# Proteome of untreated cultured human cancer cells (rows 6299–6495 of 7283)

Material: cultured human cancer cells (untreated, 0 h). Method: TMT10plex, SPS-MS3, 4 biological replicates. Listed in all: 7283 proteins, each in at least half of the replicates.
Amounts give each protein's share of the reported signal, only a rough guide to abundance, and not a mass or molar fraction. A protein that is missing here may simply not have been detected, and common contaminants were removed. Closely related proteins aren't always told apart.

6299. LTO1 (Protein LTO1 homolog) | 3.5 ppm
6300. SLC27A4 (Long-chain fatty acid transport protein 4) | 3.5 ppm
6301. LRP10 (Low-density lipoprotein receptor-related protein 10) | 3.5 ppm
6302. RELB (Transcription factor RelB) | 3.5 ppm
6303. PSD3 (PH and SEC7 domain-containing protein 3) | 3.5 ppm
6304. ZNF324/ZNF324B (Zinc finger protein 324A) | 3.5 ppm
6305. AMMECR1L (AMMECR1-like protein) | 3.5 ppm
6306. LRRC4B (Leucine-rich repeat-containing protein 4B) | 3.5 ppm
6307. WDR54 (WD repeat-containing protein 54) | 3.5 ppm
6308. TSR3 (18S rRNA aminocarboxypropyltransferase) | 3.5 ppm
6309. TUBGCP4 (Gamma-tubulin complex component 4) | 3.5 ppm
6310. FOXO3 (Forkhead box protein O3) | 3.5 ppm
6311. LAMB1 (Laminin subunit beta-1) | 3.5 ppm
6312. CENPM (Centromere protein M) | 3.5 ppm
6313. PPFIA3 (Liprin-alpha-3) | 3.5 ppm
6314. PEX13 (Peroxisomal membrane protein PEX13) | 3.5 ppm
6315. FAM107B (Protein FAM107B) | 3.5 ppm
6316. OSBPL5 (Oxysterol-binding protein-related protein 5) | 3.5 ppm
6317. SKA1 (SKA complex subunit 1) | 3.5 ppm
6318. BCAP29 (B-cell receptor-associated protein 29) | 3.5 ppm
6319. CCNY (Cyclin-Y) | 3.5 ppm
6320. POLR2F (DNA-directed RNA polymerases I, II, and III subunit RPABC2) | 3.5 ppm
6321. RAB3IL1 (Guanine nucleotide exchange factor for Rab-3A) | 3.4 ppm
6322. TUSC3 (Dolichyl-diphosphooligosaccharide--protein glycosyltransferase subunit TUSC3) | 3.4 ppm
6323. PRKCZ (Protein kinase C zeta type) | 3.4 ppm
6324. ZNF276 (Zinc finger protein 276) | 3.4 ppm
6325. DPM3 (Dolichol-phosphate mannosyltransferase subunit 3) | 3.4 ppm
6326. FARS2 (Phenylalanine--tRNA ligase, mitochondrial) | 3.4 ppm
6327. ZNF616 (Zinc finger protein 616) | 3.4 ppm
6328. JPH1 (Junctophilin-1) | 3.4 ppm
6329. VMO1 (Vitelline membrane outer layer protein 1 homolog) | 3.4 ppm, seen in 3 of 4
6330. MME (Neprilysin) | 3.4 ppm
6331. TEDC2 (Tubulin epsilon and delta complex protein 2) | 3.4 ppm
6332. NHSL2 (NHS-like protein 2) | 3.4 ppm
6333. TIMM22 (Mitochondrial import inner membrane translocase subunit Tim22) | 3.4 ppm
6334. HASPIN (Serine/threonine-protein kinase haspin) | 3.4 ppm
6335. MBTD1 (MBT domain-containing protein 1) | 3.4 ppm
6336. RRN3 (RNA polymerase I-specific transcription initiation factor RRN3) | 3.4 ppm
6337. ATN1 (Atrophin-1) | 3.4 ppm
6338. MTMR4 (Phosphatidylinositol-3,5-bisphosphate 3-phosphatase MTMR4) | 3.4 ppm
6339. PNPLA4 (Patatin-like phospholipase domain-containing protein 4) | 3.4 ppm
6340. TBC1D22A (TBC1 domain family member 22A) | 3.3 ppm
6341. DIP2A (Disco-interacting protein 2 homolog A) | 3.3 ppm
6342. ING2 (Inhibitor of growth protein 2) | 3.3 ppm
6343. DXO (Decapping and exoribonuclease protein) | 3.3 ppm
6344. ARHGAP39 (Rho GTPase-activating protein 39) | 3.3 ppm
6345. NAV3 (Neuron navigator 3) | 3.3 ppm
6346. CHML (Rab proteins geranylgeranyltransferase component A 2) | 3.3 ppm
6347. SPG11 (Spatacsin) | 3.3 ppm
6348. PITPNC1 (Cytoplasmic phosphatidylinositol transfer protein 1) | 3.3 ppm
6349. CCDC71 (Coiled-coil domain-containing protein 71) | 3.3 ppm
6350. ZNF292 (Zinc finger protein 292) | 3.3 ppm
6351. GTF3C6 (General transcription factor 3C polypeptide 6) | 3.3 ppm
6352. CHMP4C (Charged multivesicular body protein 4c) | 3.3 ppm, seen in 3 of 4
6353. GLT8D1 (Glycosyltransferase 8 domain-containing protein 1) | 3.3 ppm
6354. GFPT2 (Glutamine--fructose-6-phosphate aminotransferase [isomerizing] 2) | 3.3 ppm
6355. UBE2E1 (Ubiquitin-conjugating enzyme E2 E1) | 3.3 ppm
6356. COQ8A (Atypical kinase COQ8A, mitochondrial) | 3.3 ppm
6357. PCGF3 (Polycomb group RING finger protein 3) | 3.3 ppm
6358. ZNF74 (Zinc finger protein 74) | 3.3 ppm
6359. PANK2 (Pantothenate kinase 2, mitochondrial) | 3.3 ppm
6360. ACOT8 (Acyl-coenzyme A thioesterase 8) | 3.3 ppm
6361. MSL3 (MSL complex subunit 3) | 3.3 ppm
6362. UFM1 (Ubiquitin-fold modifier 1) | 3.3 ppm
6363. NRF1 (Nuclear respiratory factor 1) | 3.3 ppm
6364. BMPR1A (Bone morphogenetic protein receptor type-1A) | 3.3 ppm
6365. CETN3 (Centrin-3) | 3.3 ppm
6366. SLC7A6OS (Probable RNA polymerase II nuclear localization protein SLC7A6OS) | 3.3 ppm
6367. KSR1 (Kinase suppressor of Ras 1) | 3.3 ppm
6368. ITGB3BP (Centromere protein R) | 3.3 ppm
6369. WDR7 (WD repeat-containing protein 7) | 3.2 ppm
6370. ATP5MK (ATP synthase F(0) complex subunit k, mitochondrial) | 3.2 ppm
6371. GAS8 (Dynein regulatory complex subunit 4) | 3.2 ppm
6372. HERC4 (Probable E3 ubiquitin-protein ligase HERC4) | 3.2 ppm
6373. SCFD2 (Sec1 family domain-containing protein 2) | 3.2 ppm
6374. CASP4 (Caspase-4) | 3.2 ppm
6375. FMNL1 (Formin-like protein 1) | 3.2 ppm
6376. ZKSCAN2 (Zinc finger protein with KRAB and SCAN domains 2) | 3.2 ppm
6377. ZNF670 (Zinc finger protein 670) | 3.2 ppm
6378. SNX11 (Sorting nexin-11) | 3.2 ppm
6379. JADE2 (E3 ubiquitin-protein ligase Jade-2) | 3.2 ppm
6380. ATP2A3 (Sarcoplasmic/endoplasmic reticulum calcium ATPase 3) | 3.2 ppm
6381. NPAT (Protein NPAT) | 3.2 ppm
6382. PITPNM1 (Membrane-associated phosphatidylinositol transfer protein 1) | 3.1 ppm
6383. C15orf40 (UPF0235 protein C15orf40) | 3.1 ppm
6384. GNG10 (Guanine nucleotide-binding protein G(I)/G(S)/G(O) subunit gamma-10) | 3.1 ppm, seen in 3 of 4
6385. IGF1R (Insulin-like growth factor 1 receptor) | 3.1 ppm, seen in 3 of 4
6386. ZNF706 (Zinc finger protein 706) | 3.1 ppm
6387. SLC25A25 (Mitochondrial adenyl nucleotide antiporter SLC25A25) | 3.1 ppm
6388. FBXO30 (F-box only protein 30) | 3.1 ppm
6389. CNOT6 (CCR4-NOT transcription complex subunit 6) | 3.1 ppm
6390. STAT2 (Signal transducer and activator of transcription 2) | 3.1 ppm
6391. LDLR (Low-density lipoprotein receptor) | 3.1 ppm
6392. HPS4 (BLOC-3 complex member HPS4) | 3.1 ppm
6393. NAT9 (Alpha/beta-tubulin-N-acetyltransferase 9) | 3.1 ppm
6394. LIPT2 (Octanoyl-[acyl-carrier-protein]:protein N-octanoyltransferase LIPT2, mitochondrial) | 3.1 ppm
6395. BLOC1S1 (Biogenesis of lysosome-related organelles complex 1 subunit 1) | 3.1 ppm
6396. WTIP (Wilms tumor protein 1-interacting protein) | 3.1 ppm
6397. ERGIC1 (Endoplasmic reticulum-Golgi intermediate compartment protein 1) | 3.1 ppm
6398. CNNM4 (Metal transporter CNNM4) | 3.1 ppm
6399. ERMP1 (Endoplasmic reticulum metallopeptidase 1) | 3.1 ppm
6400. MAST1 (Microtubule-associated serine/threonine-protein kinase 1) | 3.1 ppm
6401. GRAMD1A (Protein Aster-A) | 3 ppm
6402. GATAD1 (GATA zinc finger domain-containing protein 1) | 3 ppm
6403. GGT7 (Glutathione hydrolase 7) | 3 ppm
6404. AADAT (Kynurenine/alpha-aminoadipate aminotransferase, mitochondrial) | 3 ppm
6405. TRABD (TraB domain-containing protein) | 3 ppm
6406. POLE4 (DNA polymerase epsilon subunit 4) | 3 ppm
6407. TRMO (tRNA (adenine(37)-N6)-methyltransferase) | 3 ppm
6408. HROB (Homologous recombination OB-fold protein) | 3 ppm
6409. SFT2D2 (Vesicle transport protein SFT2B) | 3 ppm
6410. SLC20A1 (Sodium-dependent phosphate transporter 1) | 3 ppm
6411. LATS2 (Serine/threonine-protein kinase LATS2) | 3 ppm
6412. CHCHD7 (Coiled-coil-helix-coiled-coil-helix domain-containing protein 7) | 3 ppm
6413. PYGO2 (Pygopus homolog 2) | 3 ppm
6414. NDUFAF6 (NADH dehydrogenase (ubiquinone) complex I, assembly factor 6) | 3 ppm
6415. PIGA (Phosphatidylinositol N-acetylglucosaminyltransferase subunit A) | 3 ppm
6416. POLR2K (DNA-directed RNA polymerases I, II, and III subunit RPABC4) | 3 ppm
6417. SLC9A7 (Sodium/hydrogen exchanger 7) | 3 ppm
6418. HLCS (Biotin--protein ligase) | 3 ppm
6419. ZNF106 (Zinc finger protein 106) | 3 ppm
6420. NATD1 (Protein NATD1) | 3 ppm
6421. DES (Desmin) | 2.9 ppm
6422. ZSCAN18 (Zinc finger and SCAN domain-containing protein 18) | 2.9 ppm
6423. ZNF618 (Zinc finger protein 618) | 2.9 ppm
6424. KCTD2 (BTB/POZ domain-containing protein KCTD2) | 2.9 ppm
6425. MERTK (Tyrosine-protein kinase Mer) | 2.9 ppm
6426. KDSR (3-ketodihydrosphingosine reductase) | 2.9 ppm
6427. ELOVL1 (Very long chain fatty acid elongase 1) | 2.9 ppm
6428. VAMP2 (Vesicle-associated membrane protein 2) | 2.9 ppm
6429. DHRS2 (Dehydrogenase/reductase SDR family member 2, mitochondrial) | 2.9 ppm, seen in 3 of 4
6430. CCDC61 (Centrosomal protein CCDC61) | 2.9 ppm
6431. ALG9 (Alpha-1,2-mannosyltransferase ALG9) | 2.9 ppm
6432. NCKAP5L (Nck-associated protein 5-like) | 2.9 ppm
6433. GPANK1 (G patch domain and ankyrin repeat-containing protein 1) | 2.9 ppm
6434. ARL2BP (ADP-ribosylation factor-like protein 2-binding protein) | 2.9 ppm
6435. STK32C (Serine/threonine-protein kinase 32C) | 2.9 ppm
6436. ARMC5 (Armadillo repeat-containing protein 5) | 2.9 ppm
6437. CLPTM1L (Lipid scramblase CLPTM1L) | 2.9 ppm
6438. CELSR2 (Cadherin EGF LAG seven-pass G-type receptor 2) | 2.9 ppm
6439. TUSC1 (Tumor suppressor candidate gene 1 protein) | 2.8 ppm
6440. TAFAZZIN (Tafazzin) | 2.8 ppm
6441. EGFR (Epidermal growth factor receptor) | 2.8 ppm
6442. ZNF845 (Zinc finger protein 845) | 2.8 ppm
6443. STX16 (Syntaxin-16) | 2.8 ppm
6444. ZKSCAN4 (Zinc finger protein with KRAB and SCAN domains 4) | 2.8 ppm
6445. RAB5A (Ras-related protein Rab-5A) | 2.8 ppm
6446. PSMB9 (Proteasome subunit beta type-9) | 2.8 ppm, seen in 3 of 4
6447. C2orf68 (UPF0561 protein C2orf68) | 2.8 ppm
6448. RARA (Retinoic acid receptor alpha) | 2.8 ppm
6449. ZNF250 (Zinc finger protein 250) | 2.8 ppm
6450. MRM2 (rRNA methyltransferase 2, mitochondrial) | 2.8 ppm
6451. CEP295 (Centrosomal protein of 295 kDa) | 2.8 ppm
6452. CENPC (Centromere protein C) | 2.8 ppm
6453. B4GALNT1 (Beta-1,4 N-acetylgalactosaminyltransferase 1) | 2.8 ppm
6454. ALS2 (Alsin) | 2.8 ppm
6455. ZNF316 (Zinc finger protein 316) | 2.8 ppm
6456. ZNF195 (Zinc finger protein 195) | 2.8 ppm
6457. FBXL8 (F-box/LRR-repeat protein 8) | 2.8 ppm
6458. RAB11FIP2 (Rab11 family-interacting protein 2) | 2.8 ppm
6459. RTL8C (Retrotransposon Gag-like protein 8C) | 2.8 ppm
6460. GRB14 (Growth factor receptor-bound protein 14) | 2.8 ppm
6461. LANCL1 (Glutathione S-transferase LANCL1) | 2.8 ppm
6462. RGCC (Regulator of cell cycle RGCC) | 2.8 ppm
6463. AMZ2 (Archaemetzincin-2) | 2.8 ppm
6464. IFRD1 (Interferon-related developmental regulator 1) | 2.7 ppm
6465. FAM98C (Protein FAM98C) | 2.7 ppm
6466. ARB2A (Cotranscriptional regulator ARB2A) | 2.7 ppm
6467. GRIA4 (Glutamate receptor 4) | 2.7 ppm, seen in 3 of 4
6468. MEF2C (Myocyte-specific enhancer factor 2C) | 2.7 ppm, seen in 2 of 4
6469. RNF6 (E3 ubiquitin-protein ligase RNF6) | 2.7 ppm
6470. AHCYL2 (Adenosylhomocysteinase 3) | 2.7 ppm
6471. TBC1D13 (TBC1 domain family member 13) | 2.7 ppm
6472. PGAP4 (GPI-N-acetylgalactosamine transferase PGAP4) | 2.7 ppm
6473. NAB1 (NGFI-A-binding protein 1) | 2.7 ppm
6474. TRMT11 (tRNA (guanine(10)-N(2))-methyltransferase TRMT11) | 2.7 ppm
6475. ZNF408 (Zinc finger protein 408) | 2.7 ppm
6476. EMC4 (ER membrane protein complex subunit 4) | 2.7 ppm
6477. PWWP2A (PWWP domain-containing protein 2A) | 2.7 ppm
6478. CADM4 (Cell adhesion molecule 4) | 2.7 ppm
6479. CASKIN1 (Caskin-1) | 2.7 ppm
6480. H1-6 (Histone H1t) | 2.7 ppm
6481. RAB6B (Ras-related protein Rab-6B) | 2.7 ppm
6482. FBXO46 (F-box only protein 46) | 2.7 ppm
6483. CLCN5 (H(+)/Cl(-) exchange transporter 5) | 2.7 ppm
6484. EPPK1 (Epiplakin) | 2.7 ppm
6485. PCGF1 (Polycomb group RING finger protein 1) | 2.7 ppm, seen in 3 of 4
6486. AP1AR (AP-1 complex-associated regulatory protein) | 2.7 ppm
6487. KATNAL1 (Katanin p60 ATPase-containing subunit A-like 1) | 2.7 ppm
6488. PPP3CC (Serine/threonine-protein phosphatase 2B catalytic subunit gamma isoform) | 2.7 ppm
6489. CEP57L1 (Centrosomal protein CEP57L1) | 2.7 ppm
6490. PALB2 (Partner and localizer of BRCA2) | 2.7 ppm
6491. ZFP82 (Zinc finger protein 82 homolog) | 2.7 ppm
6492. SCARB1 (Scavenger receptor class B member 1) | 2.7 ppm
6493. ROMO1 (Reactive oxygen species modulator 1) | 2.7 ppm
6494. CTF1 (Cardiotrophin-1) | 2.7 ppm
6495. ALX1 (ALX homeobox protein 1) | 2.7 ppm